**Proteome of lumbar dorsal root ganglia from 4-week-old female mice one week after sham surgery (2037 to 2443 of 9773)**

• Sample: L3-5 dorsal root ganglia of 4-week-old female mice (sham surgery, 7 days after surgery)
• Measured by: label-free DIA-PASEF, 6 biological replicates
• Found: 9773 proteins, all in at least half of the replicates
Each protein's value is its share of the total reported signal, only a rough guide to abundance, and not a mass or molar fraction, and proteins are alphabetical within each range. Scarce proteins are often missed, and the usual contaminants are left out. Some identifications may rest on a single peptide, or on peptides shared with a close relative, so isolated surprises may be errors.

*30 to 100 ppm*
Symbol	Accession	Name
Abca9	Q8K449	ATP-binding cassette sub-family A member 9
Abcb6	Q9DC29	ATP-binding cassette sub-family B member 6
Abcg2	Q7TMS5	Broad substrate specificity ATP-binding cassette transporter ABCG2
Abraxas2	Q3TCJ1	BRISC complex subunit Abraxas 2
Acadsb	Q9DBL1	Short/branched chain specific acyl-CoA dehydrogenase, mitochondrial
Acox3	Q9EPL9	Peroxisomal acyl-coenzyme A oxidase 3
Acp2	P24638	Lysosomal acid phosphatase
Acsf2	Q8VCW8	Medium-chain acyl-CoA ligase ACSF2, mitochondrial
Acsl4	Q9QUJ7	Long-chain-fatty-acid--CoA ligase 4
Actr10	Q9QZB7	Actin-related protein 10
Acyp1	P56376	Acylphosphatase-1
Adsl	P54822	Adenylosuccinate lyase
Agpat3	Q9D517	1-acyl-sn-glycerol-3-phosphate acyltransferase gamma
Ampd1/Ampd3	Q3V1D3	AMP deaminase 1
Ank1	Q02357	Ankyrin-1
Ank3	G5E8K5	Ankyrin-3
Ankrd46	Q8BTZ5	Ankyrin repeat domain-containing protein 46
Ap4m1	Q9JKC7	AP-4 complex subunit mu-1
Apeh	Q8R146	Acylamino-acid-releasing enzyme
Apoa2	P09813	Apolipoprotein A-II
Appl1	Q8K3H0	DCC-interacting protein 13-alpha
Aprt	P08030	Adenine phosphoribosyltransferase
Arap1	Q4LDD4	Arf-GAP with Rho-GAP domain, ANK repeat and PH domain-containing protein 1
Arfgap2	Q99K28	ADP-ribosylation factor GTPase-activating protein 2
Arfgef1	G3X9K3	Brefeldin A-inhibited guanine nucleotide-exchange protein 1
Arfip1	G5E8V9	Arfaptin-1
Arhgap26	Q6ZQ82	Rho GTPase-activating protein 26
Arih1	Q9Z1K5	E3 ubiquitin-protein ligase ARIH1
Arl2	Q9D0J4	ADP-ribosylation factor-like protein 2
Arr3	Q9EQP6	Arrestin-C
Asl	Q91YI0	Argininosuccinate lyase
Atad1	Q9D5T0	Outer mitochondrial transmembrane helix translocase
Atp2b4	Q6Q477	Plasma membrane calcium-transporting ATPase 4
Atxn2	O70305	Ataxin-2
Atxn2l	Q7TQH0	Ataxin-2-like protein
Bag5	Q8CI32	BAG family molecular chaperone regulator 5
Banf1	O54962	Barrier-to-autointegration factor
Baz1b	Q9Z277	Tyrosine-protein kinase BAZ1B
Bcl2l13	P59017	Bcl-2-like protein 13
Bin1	O08539	Myc box-dependent-interacting protein 1
Brap	Q99MP8	BRCA1-associated protein
Brox	Q8K2Q7	BRO1 domain-containing protein BROX
C2cd2	E9Q3C1	C2 domain-containing protein 2
Cacna2d1	O08532	Voltage-dependent calcium channel subunit alpha-2/delta-1
Cadm1	Q8R5M8	Cell adhesion molecule 1
Calca	Calca	
Capn5	O08688	Calpain-5
Carhsp1	Q9CR86	Calcium-regulated heat stable protein 1
Castor2	Q8CAB8	Cytosolic arginine sensor for mTORC1 subunit 2
Cav2	Q9WVC3	Caveolin-2
Ccar2	Q8VDP4	Cell cycle and apoptosis regulator protein 2
Cdc42ep4	Q9JM96	Cdc42 effector protein 4
Cdk14	O35495	Cyclin-dependent kinase 14
Cebpzos	Q8BTE5	Protein CEBPZOS
Celf1	P28659	CUGBP Elav-like family member 1
Celf2	Q9Z0H4	CUGBP Elav-like family member 2
Cenpv	Q9CXS4	Centromere protein V
Chl1	P70232	Neural cell adhesion molecule L1-like protein
Chmp2a	Q9DB34	Charged multivesicular body protein 2a
Cirbp	P60824	Cold-inducible RNA-binding protein
Cisd3	B1AR13	CDGSH iron-sulfur domain-containing protein 3, mitochondrial
Clasp2	Q8BRT1	CLIP-associating protein 2
Cldn1	O88551	Claudin-1
Clip2	Q9Z0H8	CAP-Gly domain-containing linker protein 2
Clpb	Q60649	Mitochondrial disaggregase
Clybl	Q8R4N0	Citramalyl-CoA lyase, mitochondrial
Cnih4	Q9CX13	Protein cornichon homolog 4
Cnrip1	Q5M8N0	CB1 cannabinoid receptor-interacting protein 1
Cntnap1	O54991	Contactin-associated protein 1
Cog7	Q3UM29	Conserved oligomeric Golgi complex subunit 7
Coq9	Q8K1Z0	Ubiquinone biosynthesis protein COQ9, mitochondrial
Cplx2	P84086	Complexin-2
Cpsf6	Q6NVF9	Cleavage and polyadenylation specificity factor subunit 6
Crabp1	P62965	Cellular retinoic acid-binding protein 1
Crat	P47934	Carnitine O-acetyltransferase
Crk	Q64010	Adapter molecule crk
Crkl	P47941	Crk-like protein
Crot	Q9DC50	Peroxisomal carnitine O-octanoyltransferase
Cse1l	Q9ERK4	Exportin-2
Cspg4	Q8VHY0	Chondroitin sulfate proteoglycan 4
Cstb	Q62426	Cystatin-B
Cts8/Ctsl	Q9JI81	Cathepsin 8
Cul1	Q9WTX6	Cullin-1
Cul4b	A2A432	Cullin-4B
Cyp51a1	Q8K0C4	Lanosterol 14-alpha demethylase
Cyria/Cyrib	Q8BHZ0	CYFIP-related Rac1 interactor A
Czib	Q8BHG2	CXXC motif containing zinc binding protein
Dbt	P53395	Lipoamide acyltransferase component of branched-chain alpha-keto acid dehydrogenase complex, mitochondrial
Dctn6	Q9WUB4	Dynactin subunit 6
Ddi2	A2ADY9	Protein DDI1 homolog 2
Ddx19a	Q61655	ATP-dependent RNA helicase DDX19A
Dek	Q7TNV0	Protein DEK
Denr	Q9CQJ6	Density-regulated protein
Dhrs7	Q9CXR1	Dehydrogenase/reductase SDR family member 7
Dhx30	Q99PU8	ATP-dependent RNA helicase DHX30
Diras1	Q91Z61	GTP-binding protein Di-Ras1
Dis3l2	Q8CI75	DIS3-like exonuclease 2
Dnajb4	Q9D832	DnaJ homolog subfamily B member 4
Dnajc5	P60904	DnaJ homolog subfamily C member 5
Dnajc6/Gak	Q80TZ3	Auxilin
Dnajc7	Q9QYI3	DnaJ homolog subfamily C member 7
Dnajc8	Q6NZB0	DnaJ homolog subfamily C member 8
Dnajc9	Q91WN1	DnaJ homolog subfamily C member 9
Dock9	Q8BIK4	Dedicator of cytokinesis protein 9
Dus3l	Q91XI1	tRNA-dihydrouridine(47) synthase [NAD(P)(+)]-like
Edc4	Q3UJB9	Enhancer of mRNA-decapping protein 4
Eeig2	Q8BQS4	EEIG family member 2
Efl1	Q8C0D5	Elongation factor-like GTPase 1
Eif1ax	Q8BMJ3	Eukaryotic translation initiation factor 1A, X-chromosomal
Eif2b2	Q99LD9	Translation initiation factor eIF2B subunit beta
Elavl3	Q60900	ELAV-like protein 3
Entpd1	P55772	Ectonucleoside triphosphate diphosphohydrolase 1
Eps15l1	Q60902	Epidermal growth factor receptor substrate 15-like 1
Erc1	Q99MI1	ELKS/Rab6-interacting/CAST family member 1
Erlec1	Q8VEH8	Endoplasmic reticulum lectin 1
Esyt2	Q3TZZ7	Extended synaptotagmin-2
Exoc3	Q6KAR6	Exocyst complex component 3
Exoc4	O35382	Exocyst complex component 4
Exosc1	Q9DAA6	Exosome complex component CSL4
Fabp3	P11404	Fatty acid-binding protein, heart
Faf2	Q3TDN2	FAS-associated factor 2
Fahd2	Fahd2	
Fam98a	Q3TJZ6	Protein FAM98A
Fkbp5	Q64378	Peptidyl-prolyl cis-trans isomerase FKBP5
Fmo2	Q8K2I3	Dimethylaniline monooxygenase [N-oxide-forming] 2
Fnbp1l	Q8K012	Formin-binding protein 1-like
Frmd8	Q3UFK8	FERM domain-containing protein 8
Fry	E9Q8I9	Protein furry homolog
Fsd1l	Q8BYN5	FSD1-like protein
Fundc1	Q9DB70	FUN14 domain-containing protein 1
Fxyd2	Q04646	Sodium/potassium-transporting ATPase subunit gamma
Fyn/Yes1	P39688	Tyrosine-protein kinase Fyn
Gabarapl1	Q8R3R8	Gamma-aminobutyric acid receptor-associated protein-like 1
Galnt17	Q7TT15	Polypeptide N-acetylgalactosaminyltransferase 17
Gas7	Q60780	Growth arrest-specific protein 7
Gba1	P17439	Lysosomal acid glucosylceramidase
Gba2	Q69ZF3	Non-lysosomal glucosylceramidase
Gbp2	Q9Z0E6	Guanylate-binding protein 2
Gbp7	Q91Z40	Guanylate-binding protein 7
Gcat	O88986	2-amino-3-ketobutyrate coenzyme A ligase, mitochondrial
Gdpd1	Q9CRY7	Lysophospholipase D GDPD1
Gemin5	Q8BX17	Gem-associated protein 5
Get4	Q9D1H7	Golgi to ER traffic protein 4 homolog
Git1	Q68FF6	ARF GTPase-activating protein GIT1
Gle1	Q8R322	mRNA export factor GLE1
Glipr2	Q9CYL5	Golgi-associated plant pathogenesis-related protein 1
Gltp	Q9JL62	Glycolipid transfer protein
Gm2a	Q60648	Ganglioside GM2 activator
Gmpr2	Q99L27	GMP reductase 2
Gnb4	P29387	Guanine nucleotide-binding protein subunit beta-4
Gng12	Q9DAS9	Guanine nucleotide-binding protein G(I)/G(S)/G(O) subunit gamma-12
Golga4	Q91VW5	Golgin subfamily A member 4
Gopc	Q8BH60	Golgi-associated PDZ and coiled-coil motif-containing protein
Gphn	Q8BUV3	Gephyrin
Gpld1	O70362	Phosphatidylinositol-glycan-specific phospholipase D
Gpt2	Q8BGT5	Alanine aminotransferase 2
Gpx3	P46412	Glutathione peroxidase 3
Grk2	Q99MK8	Beta-adrenergic receptor kinase 1
Gsk3a/Gsk3b	Q2NL51	Glycogen synthase kinase-3 alpha
Gstm2/Gstm4	P15626	Glutathione S-transferase Mu 2
Gstt1	Q64471	Glutathione S-transferase theta-1
Gtf2i	Q9ESZ8	General transcription factor II-I
Hbb-b2	P02089	Hemoglobin subunit beta-2
Hdgfl3	Q9JMG7	Hepatoma-derived growth factor-related protein 3
Hebp2	Q9WU63	Heme-binding protein 2
Hexa	P29416	Beta-hexosaminidase subunit alpha
Hras/Kras/Nras	Q61411	GTPase HRas
Hspa14	Q99M31	Heat shock 70 kDa protein 14
Htra2	Q9JIY5	Serine protease HTRA2, mitochondrial
Iba57	Q8CAK1	Iron-sulfur cluster assembly factor IBA57, mitochondrial
Igf2r	Q07113	Cation-independent mannose-6-phosphate receptor
Ighg1	Ighg1	
Il1rap	Q61730	Interleukin-1 receptor accessory protein
Impdh2	P24547	Inosine-5'-monophosphate dehydrogenase 2
Ist1	Q9CX00	IST1 homolog
Itih2	Q61703	Inter-alpha-trypsin inhibitor heavy chain H2
Itm2b	O89051	Integral membrane protein 2B
Itpr1/Itpr2/Itpr3	P11881	Inositol 1,4,5-trisphosphate-gated calcium channel ITPR1
Jakmip1	Q8BVL9	Janus kinase and microtubule-interacting protein 1
Kansl1	Q80TG1	KAT8 regulatory NSL complex subunit 1
Kif2a	P28740	Kinesin-like protein KIF2A
Kpna1/Kpna6	Q60960	Importin subunit alpha-5
Kpna3/Kpna4	O35344	Importin subunit alpha-4
Kpna4	O35343	Importin subunit alpha-3
Kras	P32883	GTPase KRas
Lactb2	Q99KR3	Endoribonuclease LACTB2
Larp4	Q8BWW4	La-related protein 4
Larp7	Q05CL8	La-related protein 7
Lars2	Q8VDC0	Probable leucine--tRNA ligase, mitochondrial
Lgals3	P16110	Galectin-3
Lman2l	P59481	VIP36-like protein
Lpp	Q8BFW7	Lipoma-preferred partner homolog
Lrrc57	Q9D1G5	Leucine-rich repeat-containing protein 57
Lrrfip2	Q91WK0	Leucine-rich repeat flightless-interacting protein 2
Lrsam1	Q80ZI6	E3 ubiquitin-protein ligase LRSAM1
Lss	Q8BLN5	Lanosterol synthase
Mansc1	Q9CR33	MANSC domain-containing protein 1
Mapk8ip3/Spag9	Q9ESN9	C-Jun-amino-terminal kinase-interacting protein 3
Marchf5	Q3KNM2	E3 ubiquitin-protein ligase MARCHF5
Mccc2	Q3ULD5	Methylcrotonoyl-CoA carboxylase beta chain, mitochondrial
Mcl1	P97287	Induced myeloid leukemia cell differentiation protein Mcl-1 homolog
Med15	Q924H2	Mediator of RNA polymerase II transcription subunit 15
Mgst1	Q91VS7	Microsomal glutathione S-transferase 1
Mpst	Q99J99	3-mercaptopyruvate sulfurtransferase
Mrpl11	Q9CQF0	Large ribosomal subunit protein uL11m
Mrps26	Q80ZS3	Small ribosomal subunit protein mS26
Mrps27	Q8BK72	Small ribosomal subunit protein mS27
Mrps36	Mrps36	
Mtap	Q9CQ65	S-methyl-5'-thioadenosine phosphorylase
Mtarc1/Mtarc2	Q9CW42	Mitochondrial amidoxime-reducing component 1
Mthfd1l	Q3V3R1	Monofunctional C1-tetrahydrofolate synthase, mitochondrial
Mtx1	P47802	Metaxin-1
Myadm	O35682	Myeloid-associated differentiation marker
Mybbp1a	Q7TPV4	Myb-binding protein 1A
Myg1	Q9JK81	MYG1 exonuclease
Myo1a/Myo1b	O88329	Unconventional myosin-Ia
Ncald	Q91X97	Neurocalcin-delta
Ndrg3	Q9QYF9	Protein NDRG3
Ndst1	Q3UHN9	Bifunctional heparan sulfate N-deacetylase/N-sulfotransferase 1
Ndufa1	O35683	NADH dehydrogenase [ubiquinone] 1 alpha subcomplex subunit 1
Ndufb2	Q9CPU2	NADH dehydrogenase [ubiquinone] 1 beta subcomplex subunit 2, mitochondrial
Necap1	Q9CR95	Adaptin ear-binding coat-associated protein 1
Nedd8	P29595	Ubiquitin-like protein NEDD8
Neu1	O35657	Sialidase-1
Nf1	Q04690	Neurofibromin
Nfia	Q02780	Nuclear factor 1 A-type
Nfs1	Q9Z1J3	Cysteine desulfurase
Nherf2	Q9JHL1	Na(+)/H(+) exchange regulatory cofactor NHE-RF2
Nif3l1	Q9EQ80	NIF3-like protein 1
Nit2	Q9JHW2	Omega-amidase NIT2
Npc1	O35604	NPC intracellular cholesterol transporter 1
Nqo2	Q9JI75	Ribosyldihydronicotinamide dehydrogenase [quinone]
Nub1	P54729	NEDD8 ultimate buster 1
Nudt3	Q9JI46	Diphosphoinositol polyphosphate phosphohydrolase 1
Osbp	Q3B7Z2	Oxysterol-binding protein 1
Osbpl1a	Q91XL9	Oxysterol-binding protein-related protein 1
Oxsr1	Q6P9R2	Serine/threonine-protein kinase OSR1
P4ha1	Q60715	Prolyl 4-hydroxylase subunit alpha-1
Pak1/Pak2/Pak3	O88643	Serine/threonine-protein kinase PAK 1
Pak2	Q8CIN4	Serine/threonine-protein kinase PAK 2
Pcbd1	P61458	Pterin-4-alpha-carbinolamine dehydratase
Pcca	Q91ZA3	Propionyl-CoA carboxylase alpha chain, mitochondrial
Pccb	Q99MN9	Propionyl-CoA carboxylase beta chain, mitochondrial
Pcp4l1	Q6W8Q3	Purkinje cell protein 4-like protein 1
Pcsk1n	Q9QXV0	ProSAAS
Pcyt1a/Pcyt1b	P49586	Choline-phosphate cytidylyltransferase A
Pcyt2	Q922E4	Ethanolamine-phosphate cytidylyltransferase
Pdcd6	P12815	Programmed cell death protein 6
Pde6d	O55057	Retinal rod rhodopsin-sensitive cGMP 3',5'-cyclic phosphodiesterase subunit delta
Pef1	Q8BFY6	Peflin
Pepd	Q11136	Xaa-Pro dipeptidase
Pgam5	Q8BX10	Serine/threonine-protein phosphatase PGAM5, mitochondrial
Pgls	Q9CQ60	6-phosphogluconolactonase
Phox2a/Phox2b	Q62066	Paired mesoderm homeobox protein 2A
Pigs	Q6PD26	GPI-anchor transamidase component PIGS
Pik3r4	Q8VD65	Phosphoinositide 3-kinase regulatory subunit 4
Pin1	Q9QUR7	Peptidyl-prolyl cis-trans isomerase NIMA-interacting 1
Pip4k2c	Q91XU3	Phosphatidylinositol 5-phosphate 4-kinase type-2 gamma
Pip4p1	Q3TWL2	Type 1 phosphatidylinositol 4,5-bisphosphate 4-phosphatase
Pitpnc1	Q8K4R4	Cytoplasmic phosphatidylinositol transfer protein 1
Plcg2	Q8CIH5	1-phosphatidylinositol 4,5-bisphosphate phosphodiesterase gamma-2
Plg	P20918	Plasminogen
Plscr3	Q9JIZ9	Phospholipid scramblase 3
Pltp	P55065	Phospholipid transfer protein
Plxdc2	Q9DC11	Plexin domain-containing protein 2
Pomgnt2	Q8BW41	Protein O-linked-mannose beta-1,4-N-acetylglucosaminyltransferase 2
Ppfia3	P60469	Liprin-alpha-3
Ppm1g	Q61074	Protein phosphatase 1G
Ppp1cc	P63087	Serine/threonine-protein phosphatase PP1-gamma catalytic subunit
Ppp1r12c	Q3UMT1	Protein phosphatase 1 regulatory subunit 12C
Ppp1r21	Q3TDD9	Protein phosphatase 1 regulatory subunit 21
Ppp1r7	Q3UM45	Protein phosphatase 1 regulatory subunit 7
Prkacb	P68181	cAMP-dependent protein kinase catalytic subunit beta
Prkar1b	P12849	cAMP-dependent protein kinase type I-beta regulatory subunit
Prpf8	Q99PV0	Pre-mRNA-processing-splicing factor 8
Prpsap2	Q8R574	Phosphoribosyl pyrophosphate synthase-associated protein 2
Prxl2b	Q9DB60	Prostamide/prostaglandin F synthase
Ptdss1	Q99LH2	Phosphatidylserine synthase 1
Ptpn13	Q64512	Tyrosine-protein phosphatase non-receptor type 13
Pygm	Q9WUB3	Glycogen phosphorylase, muscle form
Rab2b	P59279	Ras-related protein Rab-2B
Rab33b	O35963	Ras-related protein Rab-33B
Rab6b	P61294	Ras-related protein Rab-6B
Rabac1	Q9Z0S9	Prenylated Rab acceptor protein 1
Rabep1	O35551	Rab GTPase-binding effector protein 1
Rad23a/Rad23b	P54726	UV excision repair protein RAD23 homolog A
Rae1	Q8C570	mRNA export factor
Ralb	Q9JIW9	Ras-related protein Ral-B
Ranbp2	Q9ERU9	E3 SUMO-protein ligase RanBP2
Rap2a	Q80ZJ1	Ras-related protein Rap-2a
Rbm14	Q8C2Q3	RNA-binding protein 14
Rbp1	Q00915	Retinol-binding protein 1
Rcc1	Q8VE37	Regulator of chromosome condensation
Rdh11	Q9QYF1	Retinol dehydrogenase 11
Reep2	Q8VCD6	Receptor expression-enhancing protein 2
Rexo2	Q9D8S4	Oligoribonuclease, mitochondrial
Rgs9bp	Q148R9	Regulator of G-protein signaling 9-binding protein
Rhot1	Q8BG51	Mitochondrial Rho GTPase 1
Rnf114	Q9ET26	E3 ubiquitin-protein ligase RNF114
Rnpep	Q8VCT3	Aminopeptidase B
Rock2	P70336	Rho-associated protein kinase 2
Rpa1	Q8VEE4	Replication protein A 70 kDa DNA-binding subunit
Rps6ka3	P18654	Ribosomal protein S6 kinase alpha-3
Rufy2	Q8R4C2	RUN and FYVE domain-containing protein 2
Samhd1	Q60710	Deoxynucleoside triphosphate triphosphohydrolase SAMHD1
Sap130	Q8BIH0	Histone deacetylase complex subunit SAP130
Sardh	Q99LB7	Sarcosine dehydrogenase, mitochondrial
Sart3	Q9JLI8	Spliceosome associated factor 3, U4/U6 recycling protein
Scamp3	O35609	Secretory carrier-associated membrane protein 3
Scarb2	O35114	Lysosome membrane protein 2
Scrn3	Q3TMH2	Secernin-3
Sdf4	Q61112	45 kDa calcium-binding protein
Sdhc	Q9CZB0	Succinate dehydrogenase cytochrome b560 subunit, mitochondrial
Sec23ip	Q6NZC7	SEC23-interacting protein
Sec62	Q8BU14	Translocation protein SEC62
Sec63	Q8VHE0	Translocation protein SEC63 homolog
Selenbp1/Selenbp2	P17563	Methanethiol oxidase
Sephs1	Q8BH69	Selenide, water dikinase 1
Sf1	Q64213	Splicing factor 1
Sf3a1	Q8K4Z5	Splicing factor 3A subunit 1
Sf3a2	Q62203	Splicing factor 3A subunit 2
Sf3a3	Q9D554	Splicing factor 3A subunit 3
Sft2d2	Q8VD57	Vesicle transport protein SFT2B
Sh3bgrl2	Q8BG73	SH3 domain-binding glutamic acid-rich-like protein 2
Sh3gl2	Q62420	Endophilin-A1
Sh3glb1	Q9JK48	Endophilin-B1
Shfl	Q8CAK3	Shiftless antiviral inhibitor of ribosomal frameshifting protein homolog
Shmt2	Q9CZN7	Serine hydroxymethyltransferase, mitochondrial
Slc25a10	Q9QZD8	Mitochondrial dicarboxylate carrier
Slc25a20	Q9Z2Z6	Mitochondrial carnitine/acylcarnitine carrier protein
Slc25a25	A2ASZ8	Mitochondrial adenyl nucleotide antiporter SLC25A25
Slc36a1	Q8K4D3	Proton-coupled amino acid transporter 1
Slc37a1	Q8R070	Glucose-6-phosphate exchanger SLC37A1
Smap	Q9R0P4	Small acidic protein
Smap1	Q91VZ6	Stromal membrane-associated protein 1
Smarca5	Q91ZW3	SWI/SNF-related matrix-associated actin-dependent regulator of chromatin subfamily A member 5
Smarcc1/Smarcc2	P97496	SWI/SNF complex subunit SMARCC1
Snrpc	Q62241	U1 small nuclear ribonucleoprotein C
Sntb2	Q61235	Beta-2-syntrophin
Snx13	Q6PHS6	Sorting nexin-13
Snx27	Q3UHD6	Sorting nexin-27
Sorbs2	Q3UTJ2	Sorbin and SH3 domain-containing protein 2
Sorbs3	Q9R1Z8	Vinexin
Sord	Q64442	Sorbitol dehydrogenase
Sorl1	O88307	Sortilin-related receptor
Spon1	Q8VCC9	Spondin-1
Src	P05480	Proto-oncogene tyrosine-protein kinase Src
Srp54	P14576	Signal recognition particle subunit SRP54
Srp9	P49962	Signal recognition particle 9 kDa protein
Srpk1/Srpk2	O70551	SRSF protein kinase 1
Srpra	Q9DBG7	Signal recognition particle receptor subunit alpha
Srrm2	Q8BTI8	Serine/arginine repetitive matrix protein 2
Steap3	Q8CI59	Metalloreductase STEAP3
Stx8	O88983	Syntaxin-8
Sumo1	P63166	Small ubiquitin-related modifier 1
Syngr1	O55100	Synaptogyrin-1
Syt6	Q9R0N8	Synaptotagmin-6
Syvn1	Q9DBY1	E3 ubiquitin-protein ligase synoviolin
Tagln	P37804	Transgelin
Tcea1	P10711	Transcription elongation factor A protein 1
Tdrd3	Q91W18	Tudor domain-containing protein 3
Tfrc	Q62351	Transferrin receptor protein 1
Thrap3	Q569Z6	Thyroid hormone receptor-associated protein 3
Thumpd1	Q99J36	THUMP domain-containing protein 1
Tinagl1	Q99JR5	Tubulointerstitial nephritis antigen-like
Tjp2	Q9Z0U1	Tight junction protein 2
Tmf1	B9EKI3	TATA element modulatory factor
Tnpo3	Q6P2B1	Transportin-3
Tns3	Q5SSZ5	Tensin-3
Toe1	Q9D2E2	Target of EGR1 protein 1
Tom1	O88746	Target of Myb1 membrane trafficking protein
Top1	Q04750	DNA topoisomerase 1
Top2a/Top2b	Q01320	DNA topoisomerase 2-alpha
Tor1aip2	Tor1aip2	
Tpm2	P58774	Tropomyosin beta chain
Trappc3	O55013	Trafficking protein particle complex subunit 3
Tspan8	Q8R3G9	Tetraspanin-8
Ttc9	Q3V038	Tetratricopeptide repeat protein 9A
Tusc3	Q8BTV1	Dolichyl-diphosphooligosaccharide--protein glycosyltransferase subunit TUSC3
Txndc12	Q9CQU0	Thioredoxin domain-containing protein 12
Txndc17	Q9CQM5	Thioredoxin domain-containing protein 17
Uba3	Q8C878	NEDD8-activating enzyme E1 catalytic subunit
Uba5	Q8VE47	Ubiquitin-like modifier-activating enzyme 5
Ube2v2	Q9D2M8	Ubiquitin-conjugating enzyme E2 variant 2
Ubqln2	Q9QZM0	Ubiquilin-2
Ubxn6	Q99PL6	UBX domain-containing protein 6
Ufc1	Q9CR09	Ubiquitin-fold modifier-conjugating enzyme 1
Ufd1	P70362	Ubiquitin recognition factor in ER-associated degradation protein 1
Uqcc1	Q9CWU6	Ubiquinol-cytochrome c reductase complex assembly factor 1
Uqcc2	Q9CQY6	Ubiquinol-cytochrome c reductase complex assembly factor 2
Urod	P70697	Uroporphyrinogen decarboxylase
Usp48	Q3V0C5	Ubiquitin carboxyl-terminal hydrolase 48
Vamp1/Vamp2/Vamp3	Q62442	Vesicle-associated membrane protein 1
Vps26a	P40336	Vacuolar protein sorting-associated protein 26A
Vps50	Q8CI71	Syndetin
Vti1b	O88384	Vesicle transport through interaction with t-SNAREs homolog 1B
Vwa8	Q8CC88	von Willebrand factor A domain-containing protein 8
Washc5	Q8C2E7	WASH complex subunit 5
Wdfy3	Q6VNB8	WD repeat and FYVE domain-containing protein 3
Wdr7	Q920I9	WD repeat-containing protein 7
Wnk1	P83741	Serine/threonine-protein kinase WNK1
Xpnpep1	Q6P1B1	Xaa-Pro aminopeptidase 1
Xpnpep2	B1AVD1	Xaa-Pro aminopeptidase 2
Znf638	Q61464	Zinc finger protein 638
Znf787	Q8BIF9	Zinc finger protein 787
Znf830	Q8R1N0	Zinc finger protein 830
Zpr1	Q62384	Zinc finger protein ZPR1